MTIF2 (Mitochondrial translational initiation factor 2), Sus scrofa

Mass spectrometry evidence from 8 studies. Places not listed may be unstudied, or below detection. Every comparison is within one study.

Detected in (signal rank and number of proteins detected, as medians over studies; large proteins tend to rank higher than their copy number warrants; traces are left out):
• anterior pituitary cells; no. 1600 of 6400 (1 study)
• left ventricle; no. 1600 of 5000 (1 study)
• right atrium; no. 1600 of 5200 (1 study)
• left atrium; no. 1700 of 5200 (1 study)
• right ventricle; no. 1700 of 5000 (1 study)
• heart; no. 1300 of 2400 (1 study)
• granulosa cells; no. 1600 of 3100 (1 study)
• proximal colon; no. 1900 of 3500 (1 study)
• pancreatic ductal organoids; no. 3800 of 8300 (1 study)
• pancreas; no. 4700 of 6900 (1 study)

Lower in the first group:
• Duchenne muscular dystrophy model (DMD exon 52 deletion) vs wild type [skeletal muscle (tibialis cranialis) of 3.5-month-old pigs]: 1.5-fold (n=3)